## BP2936 Exported protein in Bordetella pertussis

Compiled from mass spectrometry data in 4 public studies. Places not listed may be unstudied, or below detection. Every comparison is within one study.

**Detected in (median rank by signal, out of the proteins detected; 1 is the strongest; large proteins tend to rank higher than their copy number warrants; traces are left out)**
  cultured cells [rank 300 of 1500 (4 studies, 110 to 460)]

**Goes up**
  hfq deletion vs wild type, both in iron-replete medium — Bordetella pertussis Tohama I cultured in Steiner-Scholte medium — 8.6-fold (n=4)
  hfq deletion vs wild type, both in iron-depleted medium — Bordetella pertussis Tohama I cultured in Steiner-Scholte medium — 4.2-fold (n=4)

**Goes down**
  JN1 rplN 5'-UTR mutant vs wild type — Bordetella pertussis Tohama I bacterial cells grown in Stainer-Scholte medium — 2.1-fold (n=3)
  JN1 rplN 5'-UTR mutant vs wild type — TCA-precipitated culture supernatant of Bordetella pertussis Tohama I grown in Stainer-Scholte medium — 2-fold (n=3)
  50 mM MgSO4 modulating conditions vs non-modulating conditions, in wild type — Bordetella pertussis Tohama I cells grown in Stainer-Scholte medium — 11-fold (n=5)